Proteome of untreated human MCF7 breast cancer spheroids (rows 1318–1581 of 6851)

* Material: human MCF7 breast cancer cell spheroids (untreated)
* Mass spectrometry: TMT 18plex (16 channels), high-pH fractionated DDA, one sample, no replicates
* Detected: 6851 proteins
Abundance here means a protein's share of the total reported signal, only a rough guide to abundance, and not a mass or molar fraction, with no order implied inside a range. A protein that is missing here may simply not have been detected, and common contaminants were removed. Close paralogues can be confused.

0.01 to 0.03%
* ABCD3 ATP-binding cassette sub-family D member 3 [P28288]
* ABCF3 ATP-binding cassette sub-family F member 3 [Q9NUQ8]
* ACAA2 3-ketoacyl-CoA thiolase, mitochondrial [P42765]
* ACSL1 Long-chain-fatty-acid--CoA ligase 1 [P33121]
* ACTL6A Actin-like protein 6A [O96019]
* ACTR1A Alpha-centractin [P61163]
* AHCTF1 Protein ELYS [Q8WYP5]
* AIP AH receptor-interacting protein [O00170]
* AKR1C3 Aldo-keto reductase family 1 member C3 [P42330]
* ALCAM CD166 antigen [Q13740]
* ALDH3A2 Aldehyde dehydrogenase family 3 member A2 [P51648]
* AMPD2 AMP deaminase 2 [Q01433]
* AP1M2 AP-1 complex subunit mu-2 [Q9Y6Q5]
* ARGLU1 Arginine and glutamate-rich protein 1 [Q9NWB6]
* ASPH Aspartyl/asparaginyl beta-hydroxylase [Q12797]
* ATP5IF1 ATPase inhibitor, mitochondrial [Q9UII2]
* ATP6V0A1 V-type proton ATPase 116 kDa subunit a 1 [Q93050]
* BMS1 Ribosome biogenesis protein BMS1 homolog [Q14692]
* BPNT1 3'(2'),5'-bisphosphate nucleotidase 1 [O95861]
* BSG Basigin [P35613]
* BTF3 Transcription factor BTF3 [P20290]
* CARS1 Cysteine--tRNA ligase, cytoplasmic [P49589]
* CCDC124 Coiled-coil domain-containing protein 124 [Q96CT7]
* CDC42BPB Serine/threonine-protein kinase MRCK beta [Q9Y5S2]
* CDK11B Cyclin-dependent kinase 11B [P21127]
* CERT1 Ceramide transfer protein [Q9Y5P4]
* CHCHD3 MICOS complex subunit MIC19 [Q9NX63]
* CHID1 Chitinase domain-containing protein 1 [Q9BWS9]
* CHMP1B Charged multivesicular body protein 1b [Q7LBR1]
* CIAPIN1 Anamorsin [Q6FI81]
* CLPB Mitochondrial disaggregase [Q9H078]
* CLPX ATP-dependent clpX-like chaperone, mitochondrial [O76031]
* CMAS N-acylneuraminate cytidylyltransferase [Q8NFW8]
* CMPK1 UMP-CMP kinase [P30085]
* CNP 2',3'-cyclic-nucleotide 3'-phosphodiesterase [P09543]
* CORO1A Coronin-1A [P31146]
* CORO7 Coronin-7 [P57737]
* CPSF1 Cleavage and polyadenylation specificity factor subunit 1 [Q10570]
* CRIP2 Cysteine-rich protein 2 [P52943]
* CRKL Crk-like protein [P46109]
* CRNKL1 Crooked neck-like protein 1 [Q9BZJ0]
* DCTPP1 dCTP pyrophosphatase 1 [Q9H773]
* DDX24 ATP-dependent RNA helicase DDX24 [Q9GZR7]
* DDX41 Probable ATP-dependent RNA helicase DDX41 [Q9UJV9]
* DECR1 2,4-dienoyl-CoA reductase [(3E)-enoyl-CoA-producing], mitochondrial [Q16698]
* DENR Density-regulated protein [O43583]
* DHX29 ATP-dependent RNA helicase DHX29 [Q7Z478]
* DIP2B Disco-interacting protein 2 homolog B [Q9P265]
* DLAT Dihydrolipoyllysine-residue acetyltransferase component of pyruvate dehydrogenase complex, mitochondrial [P10515]
* DOCK7 Dedicator of cytokinesis protein 7 [Q96N67]
* DPM1 Dolichol-phosphate mannosyltransferase subunit 1 [O60762]
* DPP9 Dipeptidyl peptidase 9 [Q86TI2]
* DRG1 Developmentally-regulated GTP-binding protein 1 [Q9Y295]
* DYNC1I2 Cytoplasmic dynein 1 intermediate chain 2 [Q13409]
* DYNC1LI2 Cytoplasmic dynein 1 light intermediate chain 2 [O43237]
* EEF1E1 Eukaryotic translation elongation factor 1 epsilon-1 [O43324]
* EFHD2 EF-hand domain-containing protein D2 [Q96C19]
* EFL1 Elongation factor-like GTPase 1 [Q7Z2Z2]
* EIF2AK2 Interferon-induced, double-stranded RNA-activated protein kinase [P19525]
* EIF3G Eukaryotic translation initiation factor 3 subunit G [O75821]
* EIF3H Eukaryotic translation initiation factor 3 subunit H [O15372]
* EIF5 Eukaryotic translation initiation factor 5 [P55010]
* ELAC2 Zinc phosphodiesterase ELAC protein 2 [Q9BQ52]
* ENAH Protein enabled homolog [Q8N8S7]
* EPS15 Epidermal growth factor receptor substrate 15 [P42566]
* ERAP1 Endoplasmic reticulum aminopeptidase 1 [Q9NZ08]
* ERP44 Endoplasmic reticulum resident protein 44 [Q9BS26]
* EXOC3 Exocyst complex component 3 [O60645]
* EXOC7 Exocyst complex component 7 [Q9UPT5]
* FAF2 FAS-associated factor 2 [Q96CS3]
* FARSA Phenylalanine--tRNA ligase alpha subunit [Q9Y285]
* FBXO22 F-box only protein 22 [Q8NEZ5]
* FERMT2 Fermitin family homolog 2 [Q96AC1]
* FKBP8 Peptidyl-prolyl cis-trans isomerase FKBP8 [Q14318]
* FKBP9 Peptidyl-prolyl cis-trans isomerase FKBP9 [O95302]
* FSCN1 Fascin [Q16658]
* GALNT7 N-acetylgalactosaminyltransferase 7 [Q86SF2]
* GGCT Gamma-glutamylcyclotransferase [O75223]
* GIPC1 PDZ domain-containing protein GIPC1 [O14908]
* GLUL Glutamine synthetase [P15104]
* GMFB Glia maturation factor beta [P60983]
* GMPPB Mannose-1-phosphate guanylyltransferase catalytic subunit beta [Q9Y5P6]
* GNAI2 Guanine nucleotide-binding protein G(i) subunit alpha-2 [P04899]
* GNL1 Guanine nucleotide-binding protein-like 1 [P36915]
* GOLGA3 Golgin subfamily A member 3 [Q08378]
* GOPC Golgi-associated PDZ and coiled-coil motif-containing protein [Q9HD26]
* GPRC5A Retinoic acid-induced protein 3 [Q8NFJ5]
* GPS1 COP9 signalosome complex subunit 1 [Q13098]
* GRSF1 G-rich sequence factor 1 [Q12849]
* GTF2F2 General transcription factor IIF subunit 2 [P13984]
* H1-2 Histone H1.2 [P16403]
* HACD3 Very-long-chain (3R)-3-hydroxyacyl-CoA dehydratase 3 [Q9P035]
* HEBP1 Heme-binding protein 1 [Q9NRV9]
* HECTD1 E3 ubiquitin-protein ligase HECTD1 [Q9ULT8]
* HIBCH 3-hydroxyisobutyryl-CoA hydrolase, mitochondrial [Q6NVY1]
* HID1 Protein HID1 [Q8IV36]
* HIP1 Huntingtin-interacting protein 1 [O00291]
* HMBS Porphobilinogen deaminase [P08397]
* HMOX2 Heme oxygenase 2 [P30519]
* HNRNPDL Heterogeneous nuclear ribonucleoprotein D-like [O14979]
* HTATIP2 Protein HTATIP2 [Q9BUP3]
* HTT Huntingtin [P42858]
* ILVBL 2-hydroxyacyl-CoA lyase 2 [A1L0T0]
* ITGAV Integrin alpha-V [P06756]
* JPT1 Jupiter microtubule associated homolog 1 [Q9UK76]
* LAMB2 Laminin subunit beta-2 [P55268]
* LARP7 La-related protein 7 [Q4G0J3]
* LIG1 DNA ligase 1 [P18858]
* LIMA1 LIM domain and actin-binding protein 1 [Q9UHB6]
* LSM14B Protein LSM14 homolog B [Q9BX40]
* LSM6 U6 snRNA-associated Sm-like protein LSm6 [P62312]
* MACROH2A2 Core histone macro-H2A.2 [Q9P0M6]
* MAPKAPK2 MAP kinase-activated protein kinase 2 [P49137]
* MCTS1 Malignant T-cell-amplified sequence 1 [Q9ULC4]
* MON2 Protein MON2 homolog [Q7Z3U7]
* MRPS23 Small ribosomal subunit protein mS23 [Q9Y3D9]
* MRPS26 Small ribosomal subunit protein mS26 [Q9BYN8]
* MRPS5 Small ribosomal subunit protein uS5m [P82675]
* MTOR Serine/threonine-protein kinase mTOR [P42345]
* MTR Methionine synthase [Q99707]
* MTREX Exosome RNA helicase MTR4 [P42285]
* MYO18A Unconventional myosin-XVIIIa [Q92614]
* MYO5A Unconventional myosin-Va [Q9Y4I1]
* NAA10 N-alpha-acetyltransferase 10 [P41227]
* NAA50 N-alpha-acetyltransferase 50 [Q9GZZ1]
* NAP1L4 Nucleosome assembly protein 1-like 4 [Q99733]
* NAXE NAD(P)H-hydrate epimerase [Q8NCW5]
* NDUFA10 NADH dehydrogenase [ubiquinone] 1 alpha subcomplex subunit 10, mitochondrial [O95299]
* NDUFA9 NADH dehydrogenase [ubiquinone] 1 alpha subcomplex subunit 9, mitochondrial [Q16795]
* NIPBL Nipped-B-like protein [Q6KC79]
* NIPSNAP3A Protein NipSnap homolog 3A [Q9UFN0]
* NLN Neurolysin, mitochondrial [Q9BYT8]
* NME2P1 Putative nucleoside diphosphate kinase [O60361]
* NMT1 Glycylpeptide N-tetradecanoyltransferase 1 [P30419]
* NRDC Nardilysin [O43847]
* NUP153 Nuclear pore complex protein Nup153 [P49790]
* NXF1 Nuclear RNA export factor 1 [Q9UBU9]
* OAT Ornithine aminotransferase, mitochondrial [P04181]
* OGFR Opioid growth factor receptor [Q9NZT2]
* OSBPL8 Oxysterol-binding protein-related protein 8 [Q9BZF1]
* PABPN1 Polyadenylate-binding protein 2 [Q86U42]
* PAPSS1 Bifunctional 3'-phosphoadenosine 5'-phosphosulfate synthase 1 [O43252]
* PBRM1 Protein polybromo-1 [Q86U86]
* PCNP PEST proteolytic signal-containing nuclear protein [Q8WW12]
* PDCD10 Programmed cell death protein 10 [Q9BUL8]
* PDCD5 Programmed cell death protein 5 [O14737]
* PDHB Pyruvate dehydrogenase E1 component subunit beta, mitochondrial [P11177]
* PFAS Phosphoribosylformylglycinamidine synthase [O15067]
* PFDN2 Prefoldin subunit 2 [Q9UHV9]
* PGAM5 Serine/threonine-protein phosphatase PGAM5, mitochondrial [Q96HS1]
* PGP Glycerol-3-phosphate phosphatase [A6NDG6]
* PHIP PH-interacting protein [Q8WWQ0]
* PIR Pirin [O00625]
* PITPNA Phosphatidylinositol transfer protein alpha isoform [Q00169]
* PITPNB Phosphatidylinositol transfer protein beta isoform [P48739]
* PML Protein PML [P29590]
* PMPCA Mitochondrial-processing peptidase subunit alpha [Q10713]
* PMVK Phosphomevalonate kinase [Q15126]
* PNPT1 Polyribonucleotide nucleotidyltransferase 1, mitochondrial [Q8TCS8]
* PPFIA1 Liprin-alpha-1 [Q13136]
* PPIC Peptidyl-prolyl cis-trans isomerase C [P45877]
* PPID Peptidyl-prolyl cis-trans isomerase D [Q08752]
* PPIG Peptidyl-prolyl cis-trans isomerase G [Q13427]
* PPP1CC Serine/threonine-protein phosphatase PP1-gamma catalytic subunit [P36873]
* PPP1R13L RelA-associated inhibitor [Q8WUF5]
* PPP1R2 Protein phosphatase inhibitor 2 [P41236]
* PPP1R7 Protein phosphatase 1 regulatory subunit 7 [Q15435]
* PPP2R5D Serine/threonine-protein phosphatase 2A 56 kDa regulatory subunit delta isoform [Q14738]
* PPP3CA Protein phosphatase 3 catalytic subunit alpha [Q08209]
* PPP4R3A Serine/threonine-protein phosphatase 4 regulatory subunit 3A [Q6IN85]
* PPP6C Serine/threonine-protein phosphatase 6 catalytic subunit [O00743]
* PRKAG1 5'-AMP-activated protein kinase subunit gamma-1 [P54619]
* PRPF31 U4/U6 small nuclear ribonucleoprotein Prp31 [Q8WWY3]
* PRPS1 Ribose-phosphate pyrophosphokinase 1 [P60891]
* PSMA2 Proteasome subunit alpha type-2 [P25787]
* PSMD10 26S proteasome non-ATPase regulatory subunit 10 [O75832]
* PSMD7 26S proteasome non-ATPase regulatory subunit 7 [P51665]
* PTGR1 Prostaglandin reductase 1 [Q14914]
* PTK2 Focal adhesion kinase 1 [Q05397]
* PTPN23 Tyrosine-protein phosphatase non-receptor type 23 [Q9H3S7]
* PUM3 Pumilio homolog 3 [Q15397]
* PWP2 Periodic tryptophan protein 2 homolog [Q15269]
* PXN Paxillin [P49023]
* PYCR2 Pyrroline-5-carboxylate reductase 2 [Q96C36]
* RAB22A Ras-related protein Rab-22A [Q9UL26]
* RAB35 Ras-related protein Rab-35 [Q15286]
* RAB3GAP2 Rab3 GTPase-activating protein non-catalytic subunit [Q9H2M9]
* RAC1 Ras-related C3 botulinum toxin substrate 1 [P63000]
* RAD23A UV excision repair protein RAD23 homolog A [P54725]
* RAP1B Ras-related protein Rap-1b [P61224]
* RB1 Retinoblastoma-associated protein [P06400]
* RBM22 Pre-mRNA-splicing factor RBM22 [Q9NW64]
* RBM39 RNA-binding protein 39 [Q14498]
* RCOR1 REST corepressor 1 [Q9UKL0]
* RELA Transcription factor p65 [Q04206]
* RFC4 Replication factor C subunit 4 [P35249]
* RFC5 Replication factor C subunit 5 [P40937]
* RHEB GTP-binding protein Rheb [Q15382]
* RIPK1 Receptor-interacting serine/threonine-protein kinase 1 [Q13546]
* RPL18 Large ribosomal subunit protein eL18 [Q07020]
* RPL27 Large ribosomal subunit protein eL27 [P61353]
* RPL34 Large ribosomal subunit protein eL34 [P49207]
* RPRD1B Regulation of nuclear pre-mRNA domain-containing protein 1B [Q9NQG5]
* RPS17 Small ribosomal subunit protein eS17 [P08708]
* RPS20 Small ribosomal subunit protein uS10 [P60866]
* RPS29 Small ribosomal subunit protein uS14 [P62273]
* RRP1 Ribosomal RNA processing protein 1 homolog A [P56182]
* RRP15 RRP15-like protein [Q9Y3B9]
* RTF2 Replication termination factor 2 [Q9BY42]
* RTRAF RNA transcription, translation and transport factor protein [Q9Y224]
* RUFY1 RUN and FYVE domain-containing protein 1 [Q96T51]
* SCD Stearoyl-CoA desaturase [O00767]
* SCRN1 Secernin-1 [Q12765]
* SDF4 45 kDa calcium-binding protein [Q9BRK5]
* SEC23B Protein transport protein Sec23B [Q15437]
* SEC24D Protein transport protein Sec24D [O94855]
* SETD3 Actin-histidine N-methyltransferase [Q86TU7]
* SF3B6 Splicing factor 3B subunit 6 [Q9Y3B4]
* SGTA Small glutamine-rich tetratricopeptide repeat-containing protein alpha [O43765]
* SHMT1 Serine hydroxymethyltransferase, cytosolic [P34896]
* SKIC3 Superkiller complex protein 3 [Q6PGP7]
* SLC27A4 Long-chain fatty acid transport protein 4 [Q6P1M0]
* SLC4A1AP Kanadaptin [Q9BWU0]
* SMG8 Nonsense-mediated mRNA decay factor SMG8 [Q8ND04]
* SNRPA1 U2 small nuclear ribonucleoprotein A' [P09661]
* SNX1 Sorting nexin-1 [Q13596]
* SSH3 Protein phosphatase Slingshot homolog 3 [Q8TE77]
* STRAP Serine-threonine kinase receptor-associated protein [Q9Y3F4]
* STT3B Dolichyl-diphosphooligosaccharide--protein glycosyltransferase subunit STT3B [Q8TCJ2]
* STUB1 E3 ubiquitin-protein ligase CHIP [Q9UNE7]
* TAX1BP1 Tax1-binding protein 1 [Q86VP1]
* TBC1D9B TBC1 domain family member 9B [Q66K14]
* TCEA1 Transcription elongation factor A protein 1 [P23193]
* TCEAL3 Transcription elongation factor A protein-like 3 [Q969E4]
* THOP1 Thimet oligopeptidase [P52888]
* TIMM44 Mitochondrial import inner membrane translocase subunit TIM44 [O43615]
* TLN2 Talin-2 [Q9Y4G6]
* TM9SF2 Transmembrane 9 superfamily member 2 [Q99805]
* TMEM87A Transmembrane protein 87A [Q8NBN3]
* TMSB10 Thymosin beta-10 [P63313]
* TRIM33 E3 ubiquitin-protein ligase TRIM33 [Q9UPN9]
* TSFM Elongation factor Ts, mitochondrial [P43897]
* TUBB Tubulin beta chain [P07437]
* U2AF1 Splicing factor U2AF 35 kDa subunit [Q01081]
* U2SURP U2 snRNP-associated SURP motif-containing protein [O15042]
* UBE2I SUMO-conjugating enzyme UBC9 [P63279]
* UBE2V2 Ubiquitin-conjugating enzyme E2 variant 2 [Q15819]
* UBE4A Ubiquitin conjugation factor E4 A [Q14139]
* UBXN4 UBX domain-containing protein 4 [Q92575]
* UPF2 Regulator of nonsense transcripts 2 [Q9HAU5]
* VPS25 Vacuolar protein-sorting-associated protein 25 [Q9BRG1]
* VPS29 Vacuolar protein sorting-associated protein 29 [Q9UBQ0]
* VTA1 Vacuolar protein sorting-associated protein VTA1 homolog [Q9NP79]
* WBP2 WW domain-binding protein 2 [Q969T9]
* WDHD1 WD repeat and HMG-box DNA-binding protein 1 [O75717]
* WDR12 Ribosome biogenesis protein WDR12 [Q9GZL7]
* WNK1 Serine/threonine-protein kinase WNK1 [Q9H4A3]
* XAB2 Pre-mRNA-splicing factor SYF1 [Q9HCS7]
* XPC DNA repair protein complementing XP-C cells [Q01831]
* XPO7 Exportin-7 [Q9UIA9]
* YWHAG 14-3-3 protein gamma [P61981]
* ZC3H14 Zinc finger CCCH domain-containing protein 14 [Q6PJT7]
* ZFR Zinc finger RNA-binding protein [Q96KR1]
* ZRANB2 Zinc finger Ran-binding domain-containing protein 2 [O95218]